# GATA4 interaction partners in human iPSC-derived cardiac progenitors: anti-GATA4 pull-down from wild-type versus GATA4-knockout cells

GATA4 is a zinc-finger transcription factor that drives heart development, and its mutations cause congenital heart defects. Nuclear extracts from human iPSC-derived cardiac progenitors were immunoprecipitated with an anti-GATA4 antibody and the co-purifying proteins identified by label-free mass spectrometry. The same pull-down from GATA4-knockout progenitors serves as the background control, so proteins enriched in wild-type cells are candidate GATA4 partners.

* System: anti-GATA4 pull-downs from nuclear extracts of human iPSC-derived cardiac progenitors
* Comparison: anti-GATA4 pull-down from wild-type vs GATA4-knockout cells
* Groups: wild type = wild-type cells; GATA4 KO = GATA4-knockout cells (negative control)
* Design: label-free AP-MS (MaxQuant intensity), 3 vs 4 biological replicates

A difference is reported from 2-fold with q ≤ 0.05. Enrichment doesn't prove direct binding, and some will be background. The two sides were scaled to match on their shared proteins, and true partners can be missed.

Of 580 proteins tested, 85 were enriched.

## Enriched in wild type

| symbol | protein name | factor |
| --- | --- | --- |
| HDAC1 | Histone deacetylase 1 | 160-fold |
| HDAC2 | Histone deacetylase 2 | 110-fold |
| FLOT2 | Flotillin-2 | 66-fold |
| MTA3 | Metastasis-associated protein MTA3 | 34-fold |
| FLOT1 | Flotillin-1 | 30-fold |
| THRAP3 | Thyroid hormone receptor-associated protein 3 | 26-fold |
| CLUH | Clustered mitochondria protein homolog | 26-fold |
| NCOR1 | Nuclear receptor corepressor 1 | 25-fold |
| SALL2 | Sal-like protein 2 | 19-fold |
| HNRNPA3 | Heterogeneous nuclear ribonucleoprotein A3 | 18-fold |
| BCLAF1 | Bcl-2-associated transcription factor 1 | 18-fold |
| ZNF532 | Zinc finger protein 532 | 15-fold |
| SALL1 | Sal-like protein 1 | 15-fold |
| SON | Protein SON | 12-fold |
| MTA2 | Metastasis-associated protein MTA2 | 11-fold |
| MBD3 | Methyl-CpG-binding domain protein 3 | 11-fold |
| PSIP1 | PC4 and SFRS1-interacting protein | 10-fold |
| YEATS2 | YEATS domain-containing protein 2 | 10-fold |
| PRKDC | DNA-dependent protein kinase catalytic subunit | 9.3-fold |
| MTA1 | Metastasis-associated protein MTA1 | 8.8-fold |
| YWHAE | 14-3-3 protein epsilon | 8.5-fold |
| ZNF462 | Zinc finger protein 462 | 8.4-fold |
| HSPA9 | Stress-70 protein, mitochondrial | 8-fold |
| MACROH2A2 | Core histone macro-H2A.2 | 7.8-fold |
| NVL | Nuclear valosin-containing protein-like | 7.6-fold |
| TUBB2B | Tubulin beta-2B chain | 7.5-fold |
| RBBP4 | Histone-binding protein RBBP4 | 7.3-fold |
| SF3B1 | Splicing factor 3B subunit 1 | 7.1-fold |
| GTF2I | General transcription factor II-I | 7.1-fold |
| CPSF2 | Cleavage and polyadenylation specificity factor subunit 2 | 7.1-fold |
| SMARCA5 | SWI/SNF-related matrix-associated actin-dependent regulator of chromatin subfamily A member 5 | 6.9-fold |
| RSF1 | Remodeling and spacing factor 1 | 6.7-fold |
| DDX3X | ATP-dependent RNA helicase DDX3X | 6.7-fold |
| CAPZA2 | F-actin-capping protein subunit alpha-2 | 6.7-fold |
| RPS23 | Small ribosomal subunit protein uS12 | 6.4-fold |
| ACTL6A | Actin-like protein 6A | 6.2-fold |
| TUBB4B | Tubulin beta-4B chain | 6.1-fold |
| SMARCC2 | SWI/SNF complex subunit SMARCC2 | 6-fold |
| SNRNP200 | U5 small nuclear ribonucleoprotein 200 kDa helicase | 5.9-fold |
| SMARCC1 | SWI/SNF complex subunit SMARCC1 | 5.7-fold |
| SMARCA4 | SWI/SNF-related matrix-associated actin-dependent regulator of chromatin subfamily A member 4 | 5.6-fold |
| SMARCB1 | SWI/SNF-related matrix-associated actin-dependent regulator of chromatin subfamily B member 1 | 5.6-fold |
| RNPS1 | RNA-binding protein with serine-rich domain 1 | 5.5-fold |
| TRIM28 | Transcription intermediary factor 1-beta | 5.5-fold |
| ZMYND8 | MYND-type zinc finger-containing chromatin reader ZMYND8 | 5.5-fold |
| ZNF687 | Zinc finger protein 687 | 5.4-fold |
| PRPF19 | Pre-mRNA-processing factor 19 | 5.4-fold |
| NUMA1 | Nuclear mitotic apparatus protein 1 | 5.3-fold |
| ILF3 | Interleukin enhancer-binding factor 3 | 5.3-fold |
| HSPA8 | Heat shock cognate 71 kDa protein | 5.2-fold |
| SAP18 | Histone deacetylase complex subunit SAP18 | 5-fold |
| ZNF592 | Zinc finger protein 592 | 4.9-fold |
| TRA2B | Transformer-2 protein homolog beta | 4.4-fold |
| HNRNPA2B1 | Heterogeneous nuclear ribonucleoproteins A2/B1 | 4.2-fold |
| MYH6 | Myosin-6 | 3.9-fold |
| HNRNPH1 | Heterogeneous nuclear ribonucleoprotein H | 3.8-fold |
| POLR2H | DNA-directed RNA polymerases I, II, and III subunit RPABC3 | 3.3-fold |
| ALYREF | THO complex subunit 4 | 3.2-fold |
| HNRNPM | Heterogeneous nuclear ribonucleoprotein M | 3.2-fold |
| H1-0 | Histone H1.0 | 3.1-fold |

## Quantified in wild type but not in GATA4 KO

| gene name | protein | replicates detected |
| --- | --- | --- |
| GATA4 | Transcription factor GATA-4 | 3/3 |
| SALL4 | Sal-like protein 4 | 3/3 |
| VRTN | Vertnin | 3/3 |
| NUSAP1 | Nucleolar and spindle-associated protein 1 | 3/3 |
| ZFPM1 | Zinc finger protein ZFPM1 | 3/3 |
| TBL1XR1 | F-box-like/WD repeat-containing protein TBL1XR1 | 3/3 |
| ARID1A | AT-rich interactive domain-containing protein 1A | 3/3 |
| PPHLN1 | Periphilin-1 | 3/3 |
| LCORL | Ligand-dependent nuclear receptor corepressor-like protein | 3/3 |
| HNRNPF | Heterogeneous nuclear ribonucleoprotein F | 3/3 |
| DHX15 | ATP-dependent RNA helicase DHX15 | 3/3 |
| ZNF131 | Zinc finger protein 131 | 3/3 |
| ZNF423 | Zinc finger protein 423 | 3/3 |
| MAD2L2 | Mitotic spindle assembly checkpoint protein MAD2B | 3/3 |
| H1-1 | Histone H1.1 | 3/3 |
| OGT | UDP-N-acetylglucosamine--peptide N-acetylglucosaminyltransferase 110 kDa subunit | 3/3 |
| HDAC3 | Histone deacetylase 3 | 3/3 |
| DNMT3B | DNA (cytosine-5)-methyltransferase 3B | 3/3 |
| SMARCA1 | SWI/SNF-related matrix-associated actin-dependent regulator of chromatin subfamily A member 1 | 3/3 |
| EP300 | Histone acetyltransferase p300 | 3/3 |
| ZSWIM8 | Zinc finger SWIM domain-containing protein 8 | 3/3 |
| ERLIN1 | Erlin-1 | 3/3 |
| ZNF219 | Zinc finger protein 219 | 3/3 |
| ARPC2 | Actin-related protein 2/3 complex subunit 2 | 3/3 |
| ESRRG | Estrogen-related receptor gamma | 3/3 |

Many enriched proteins belong to the NuRD chromatin-remodelling and deacetylase complex (HDAC1, HDAC2, MTA1-3, MBD3, RBBP4), alongside the classic GATA cofactor ZFPM1 (FOG1) and several SALL zinc-finger proteins. Because the knockout is a separate cell line, some differences may reflect differentiation state rather than interaction.